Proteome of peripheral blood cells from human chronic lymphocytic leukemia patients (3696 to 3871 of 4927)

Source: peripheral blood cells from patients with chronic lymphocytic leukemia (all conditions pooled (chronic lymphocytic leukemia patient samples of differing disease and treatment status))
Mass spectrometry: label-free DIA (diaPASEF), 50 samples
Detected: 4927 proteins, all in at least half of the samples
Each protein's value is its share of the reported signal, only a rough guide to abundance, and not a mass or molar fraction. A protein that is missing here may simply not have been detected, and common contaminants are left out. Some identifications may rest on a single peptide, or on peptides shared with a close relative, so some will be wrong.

3696. ZZEF1 – Zinc finger ZZ-type and EF-hand domain-containing protein 1  27 ppm
3697. ACOT7 – Cytosolic acyl coenzyme A thioester hydrolase  27 ppm, seen in 47 of 50
3698. TGOLN2 – Trans-Golgi network integral membrane protein 2  27 ppm, seen in 43 of 50
3699. SNX29 – Sorting nexin-29  27 ppm, seen in 49 of 50
3700. RCL1 – RNA 3'-terminal phosphate cyclase-like protein  27 ppm
3701. EPM2AIP1 – EPM2A-interacting protein 1  27 ppm, seen in 46 of 50
3702. GZMK – Granzyme K  27 ppm, seen in 49 of 50
3703. SKIC3 – Superkiller complex protein 3  27 ppm
3704. MTFR1L – Mitochondrial fission regulator 1-like  27 ppm, seen in 49 of 50
3705. ZPR1 – Zinc finger protein ZPR1  27 ppm, seen in 47 of 50
3706. GSTZ1 – Maleylacetoacetate isomerase  27 ppm, seen in 47 of 50
3707. NOC4L – Nucleolar complex protein 4 homolog  27 ppm, seen in 49 of 50
3708. GHDC – GH3 domain-containing protein  27 ppm
3709. TWF1 – Twinfilin-1  27 ppm
3710. HMG20A – High mobility group protein 20A  27 ppm
3711. RTF2 – Replication termination factor 2  27 ppm, seen in 49 of 50
3712. MCU – Calcium uniporter protein, mitochondrial  27 ppm
3713. ERCC5 – DNA excision repair protein ERCC-5  27 ppm
3714. ADI1 – Acireductone dioxygenase  27 ppm
3715. MCM3AP – Germinal-center associated nuclear protein  27 ppm, seen in 49 of 50
3716. MYCBP – c-Myc-binding protein  27 ppm
3717. MRPS25 – Small ribosomal subunit protein mS25  27 ppm, seen in 48 of 50
3718. PPP2R5E – Serine/threonine-protein phosphatase 2A 56 kDa regulatory subunit epsilon isoform  27 ppm
3719. SUGP2 – SURP and G-patch domain-containing protein 2  27 ppm
3720. PPP1R12C – Protein phosphatase 1 regulatory subunit 12C  27 ppm
3721. NR2C2 – Nuclear receptor subfamily 2 group C member 2  27 ppm
3722. ROR1 – Inactive tyrosine-protein kinase transmembrane receptor ROR1  27 ppm, seen in 39 of 50
3723. DHX30 – ATP-dependent RNA helicase DHX30  27 ppm, seen in 48 of 50
3724. CRYL1 – Lambda-crystallin homolog  27 ppm
3725. PANK4 – 4'-phosphopantetheine phosphatase  27 ppm
3726. GTF2E2 – Transcription initiation factor IIE subunit beta  27 ppm
3727. CTDSPL2 – CTD small phosphatase-like protein 2  27 ppm, seen in 49 of 50
3728. ABCD1 – ATP-binding cassette sub-family D member 1  27 ppm, seen in 49 of 50
3729. OXSM – 3-oxoacyl-[acyl-carrier-protein] synthase, mitochondrial  27 ppm
3730. RRP15 – RRP15-like protein  26 ppm, seen in 42 of 50
3731. APAF1 – Apoptotic protease-activating factor 1  26 ppm
3732. RCOR1 – REST corepressor 1  26 ppm, seen in 45 of 50
3733. GPT2 – Alanine aminotransferase 2  26 ppm, seen in 47 of 50
3734. CES1 – Liver carboxylesterase 1  26 ppm, seen in 43 of 50
3735. MORF4L1 – Mortality factor 4-like protein 1  26 ppm
3736. ADAM10 – Disintegrin and metalloproteinase domain-containing protein 10  26 ppm
3737. BAZ2A – Bromodomain adjacent to zinc finger domain protein 2A  26 ppm
3738. WAC – WW domain-containing adapter protein with coiled-coil  26 ppm, seen in 49 of 50
3739. SPAG9 – C-Jun-amino-terminal kinase-interacting protein 4  26 ppm
3740. TRUB1 – Pseudouridylate synthase TRUB1  26 ppm
3741. SDAD1 – Protein SDA1 homolog  26 ppm, seen in 47 of 50
3742. BCL10 – B-cell lymphoma/leukemia 10  26 ppm, seen in 48 of 50
3743. TAF6 – Transcription initiation factor TFIID subunit 6  26 ppm
3744. LEO1 – RNA polymerase-associated protein LEO1  26 ppm
3745. TRAFD1 – TRAF-type zinc finger domain-containing protein 1  26 ppm
3746. MT-ND1 – NADH-ubiquinone oxidoreductase chain 1  26 ppm, seen in 43 of 50
3747. NDUFB11 – NADH dehydrogenase [ubiquinone] 1 beta subcomplex subunit 11, mitochondrial  26 ppm
3748. UTP15 – U3 small nucleolar RNA-associated protein 15 homolog  26 ppm
3749. PSMG2 – Proteasome assembly chaperone 2  26 ppm, seen in 42 of 50
3750. RPF2 – Ribosome production factor 2 homolog  26 ppm, seen in 49 of 50
3751. INTS4 – Integrator complex subunit 4  26 ppm
3752. STAU1 – Double-stranded RNA-binding protein Staufen homolog 1  26 ppm
3753. NADK – NAD kinase  26 ppm
3754. MAN2A1 – Alpha-mannosidase 2  26 ppm, seen in 49 of 50
3755. RAB1A – Ras-related protein Rab-1A  26 ppm, seen in 47 of 50
3756. DUSP3 – Dual specificity protein phosphatase 3  26 ppm, seen in 48 of 50
3757. GRAP – GRB2-related adapter protein  26 ppm, seen in 49 of 50
3758. OSBPL9 – Oxysterol-binding protein-related protein 9  26 ppm, seen in 47 of 50
3759. BCL11A – BCL11 transcription factor A  26 ppm
3760. F13A1 – Coagulation factor XIII A chain  26 ppm, seen in 49 of 50
3761. NME2P1 – Putative nucleoside diphosphate kinase  26 ppm, seen in 33 of 50
3762. ERI3 – ERI1 exoribonuclease 3  26 ppm
3763. KRTCAP2 – Dolichyl-diphosphooligosaccharide--protein glycosyltransferase subunit KCP2  26 ppm, seen in 48 of 50
3764. ROCK2 – Rho-associated protein kinase 2  26 ppm, seen in 48 of 50
3765. SHC1 – SHC-transforming protein 1  26 ppm
3766. TOX4 – TOX high mobility group box family member 4  26 ppm
3767. CHCHD4 – Mitochondrial intermembrane space import and assembly protein 40  26 ppm
3768. GIMAP1 – GTPase IMAP family member 1  26 ppm
3769. ALG10/ALG10B – Dol-P-Glc:Glc(2)Man(9)GlcNAc(2)-PP-Dol alpha-1,2-glucosyltransferase  26 ppm, seen in 42 of 50
3770. MMS19 – MMS19 nucleotide excision repair protein homolog  26 ppm
3771. ERMP1 – Endoplasmic reticulum metallopeptidase 1  26 ppm, seen in 46 of 50
3772. DHX8 – ATP-dependent RNA helicase DHX8  26 ppm
3773. CNOT11 – CCR4-NOT transcription complex subunit 11  26 ppm, seen in 46 of 50
3774. EIF2D – Eukaryotic translation initiation factor 2D  26 ppm, seen in 49 of 50
3775. MED15 – Mediator of RNA polymerase II transcription subunit 15  26 ppm, seen in 45 of 50
3776. RDH13 – Retinol dehydrogenase 13  26 ppm
3777. AARSD1 – Alanyl-tRNA editing protein Aarsd1  25 ppm, seen in 49 of 50
3778. RBPJ – Recombining binding protein suppressor of hairless  25 ppm
3779. PPCDC – Phosphopantothenoylcysteine decarboxylase  25 ppm, seen in 42 of 50
3780. CDK7 – Cyclin-dependent kinase 7  25 ppm, seen in 46 of 50
3781. MRPL20 – Large ribosomal subunit protein bL20m  25 ppm, seen in 45 of 50
3782. TCIRG1 – V-type proton ATPase 116 kDa subunit a 3  25 ppm
3783. OMA1 – Metalloendopeptidase OMA1, mitochondrial  25 ppm, seen in 46 of 50
3784. RHOT1 – Mitochondrial Rho GTPase 1  25 ppm, seen in 49 of 50
3785. TRAPPC11 – Trafficking protein particle complex subunit 11  25 ppm, seen in 48 of 50
3786. PGGHG – Protein-glucosylgalactosylhydroxylysine glucosidase  25 ppm, seen in 48 of 50
3787. TRAPPC1 – Trafficking protein particle complex subunit 1  25 ppm
3788. BORCS7 – BLOC-1-related complex subunit 7  25 ppm, seen in 46 of 50
3789. RASA3 – Ras GTPase-activating protein 3  25 ppm, seen in 48 of 50
3790. PTPRJ – Receptor-type tyrosine-protein phosphatase eta  25 ppm
3791. LYRM7 – Complex III assembly factor LYRM7  25 ppm
3792. CLIP1 – CAP-Gly domain-containing linker protein 1  25 ppm
3793. CEP57 – Centrosomal protein of 57 kDa  25 ppm, seen in 48 of 50
3794. FAM98A – Protein FAM98A  25 ppm, seen in 43 of 50
3795. HAAO – 3-hydroxyanthranilate 3,4-dioxygenase  25 ppm, seen in 44 of 50
3796. CYRIA – CYFIP-related Rac1 interactor A  25 ppm, seen in 45 of 50
3797. MIPOL1 – Mirror-image polydactyly gene 1 protein  25 ppm, seen in 48 of 50
3798. TBP – TATA-box-binding protein  25 ppm, seen in 42 of 50
3799. XIAP – E3 ubiquitin-protein ligase XIAP  25 ppm, seen in 48 of 50
3800. MMGT1 – ER membrane protein complex subunit 5  25 ppm, seen in 46 of 50
3801. PM20D2 – Xaa-Arg dipeptidase  25 ppm, seen in 41 of 50
3802. SPEN – Msx2-interacting protein  25 ppm
3803. BACH2 – Transcription regulator protein BACH2  25 ppm
3804. WDR46 – WD repeat-containing protein 46  25 ppm, seen in 49 of 50
3805. TASOR – Protein TASOR  25 ppm
3806. NOL10 – Nucleolar protein 10  25 ppm
3807. CYP20A1 – Cytochrome P450 20A1  25 ppm
3808. BST2 – Bone marrow stromal antigen 2  25 ppm, seen in 45 of 50
3809. GATB – Glutamyl-tRNA(Gln) amidotransferase subunit B, mitochondrial  25 ppm, seen in 47 of 50
3810. RPP38 – Ribonuclease P protein subunit p38  25 ppm, seen in 49 of 50
3811. CUL2 – Cullin-2  25 ppm
3812. KIAA2013 – Uncharacterized protein KIAA2013  25 ppm, seen in 49 of 50
3813. RCN1 – Reticulocalbin-1  25 ppm, seen in 45 of 50
3814. CLPTM1L – Lipid scramblase CLPTM1L  25 ppm, seen in 48 of 50
3815. PNKD – Probable thioesterase PNKD  25 ppm, seen in 40 of 50
3816. POLG – DNA polymerase subunit gamma-1  25 ppm, seen in 48 of 50
3817. COG1 – Conserved oligomeric Golgi complex subunit 1  25 ppm, seen in 45 of 50
3818. VPS26C – Vacuolar protein sorting-associated protein 26C  25 ppm
3819. PXN – Paxillin  25 ppm
3820. AGPAT3 – 1-acyl-sn-glycerol-3-phosphate acyltransferase gamma  25 ppm, seen in 45 of 50
3821. PAK1IP1 – p21-activated protein kinase-interacting protein 1  25 ppm, seen in 48 of 50
3822. NEK7 – Serine/threonine-protein kinase Nek7  25 ppm
3823. UBE2J1 – Ubiquitin-conjugating enzyme E2 J1  25 ppm
3824. TAMM41 – Phosphatidate cytidylyltransferase, mitochondrial  25 ppm, seen in 49 of 50
3825. TMEM154 – Transmembrane protein 154  25 ppm, seen in 37 of 50
3826. GTF2H4 – General transcription factor IIH subunit 4  25 ppm, seen in 48 of 50
3827. RPS19BP1 – Active regulator of SIRT1  25 ppm, seen in 41 of 50
3828. NSD3 – Histone-lysine N-methyltransferase NSD3  25 ppm, seen in 49 of 50
3829. APOBEC3D – DNA dC->dU-editing enzyme APOBEC-3D  25 ppm, seen in 48 of 50
3830. ZNF318 – Zinc finger protein 318  25 ppm, seen in 48 of 50
3831. ORC5 – Origin recognition complex subunit 5  25 ppm, seen in 46 of 50
3832. DCTN4 – Dynactin subunit 4  25 ppm
3833. SGSH – N-sulphoglucosamine sulphohydrolase  25 ppm, seen in 42 of 50
3834. LIN7C – Protein lin-7 homolog C  24 ppm, seen in 43 of 50
3835. FGA – Fibrinogen alpha chain  24 ppm, seen in 49 of 50
3836. GAPVD1 – GTPase-activating protein and VPS9 domain-containing protein 1  24 ppm, seen in 49 of 50
3837. UBR1 – E3 ubiquitin-protein ligase UBR1  24 ppm
3838. BRD2 – Bromodomain-containing protein 2  24 ppm
3839. MYO1C – Unconventional myosin-Ic  24 ppm, seen in 49 of 50
3840. TNIP1 – TNFAIP3-interacting protein 1  24 ppm
3841. CLEC17A – C-type lectin domain family 17, member A  24 ppm, seen in 45 of 50
3842. INPP5F – Phosphatidylinositide phosphatase SAC2  24 ppm, seen in 49 of 50
3843. GNE – Bifunctional UDP-N-acetylglucosamine 2-epimerase/N-acetylmannosamine kinase  24 ppm, seen in 48 of 50
3844. SIGIRR – Single Ig IL-1-related receptor  24 ppm, seen in 48 of 50
3845. NTMT1 – N-terminal Xaa-Pro-Lys N-methyltransferase 1  24 ppm, seen in 49 of 50
3846. UXT – Protein UXT  24 ppm, seen in 39 of 50
3847. ANAPC7 – Anaphase-promoting complex subunit 7  24 ppm
3848. SQSTM1 – Sequestosome-1  24 ppm
3849. UTP6 – U3 small nucleolar RNA-associated protein 6 homolog  24 ppm
3850. AKT2 – RAC-beta serine/threonine-protein kinase  24 ppm, seen in 45 of 50
3851. EFR3A – Protein EFR3 homolog A  24 ppm, seen in 46 of 50
3852. METTL13 – eEF1A lysine and N-terminal methyltransferase  24 ppm
3853. GOLPH3L – Golgi phosphoprotein 3-like  24 ppm, seen in 49 of 50
3854. SMARCAL1 – SWI/SNF-related matrix-associated actin-dependent regulator of chromatin subfamily A-like protein 1  24 ppm
3855. MIF4GD – MIF4G domain-containing protein  24 ppm, seen in 49 of 50
3856. CIAO2B – Cytosolic iron-sulfur assembly component 2B  24 ppm, seen in 48 of 50
3857. CHP1 – Calcineurin B homologous protein 1  24 ppm
3858. MYL9 – Myosin regulatory light polypeptide 9  24 ppm, seen in 39 of 50
3859. BDH2 – Dehydrogenase/reductase SDR family member 6  24 ppm, seen in 46 of 50
3860. MTOR – Serine/threonine-protein kinase mTOR  24 ppm
3861. MSH3 – DNA mismatch repair protein Msh3  24 ppm, seen in 47 of 50
3862. PSMB7 – Proteasome subunit beta type-7  24 ppm, seen in 49 of 50
3863. RHBDD1 – Rhomboid-related protein 4  24 ppm, seen in 47 of 50
3864. TRPV2 – Transient receptor potential cation channel subfamily V member 2  24 ppm, seen in 44 of 50
3865. SAMSN1 – SAM domain-containing protein SAMSN-1  24 ppm, seen in 42 of 50
3866. NFIC – Nuclear factor 1 C-type  24 ppm, seen in 49 of 50
3867. MED24 – Mediator of RNA polymerase II transcription subunit 24  24 ppm, seen in 49 of 50
3868. WDR55 – WD repeat-containing protein 55  24 ppm, seen in 49 of 50
3869. LSR – Lipolysis-stimulated lipoprotein receptor  24 ppm, seen in 44 of 50
3870. PAWR – PRKC apoptosis WT1 regulator protein  24 ppm, seen in 46 of 50
3871. CDK13 – Cyclin-dependent kinase 13  24 ppm